**cbh2 (CENP-B homolog protein 2) in Schizosaccharomyces pombe**

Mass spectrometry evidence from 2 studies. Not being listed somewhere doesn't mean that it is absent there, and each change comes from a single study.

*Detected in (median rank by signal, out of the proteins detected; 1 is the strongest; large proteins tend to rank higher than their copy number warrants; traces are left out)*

• cultured cells  #2300 of 3600 (1 study)

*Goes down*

• phosphate-free medium for 4 h vs before starvation — Schizosaccharomyces pombe whole-cell lysates — 1.3-fold
• phosphate-free medium for 8 h vs before starvation — Schizosaccharomyces pombe whole-cell lysates — 1.6-fold
• phosphate-free medium for 12 h vs before starvation — Schizosaccharomyces pombe whole-cell lysates — 1.4-fold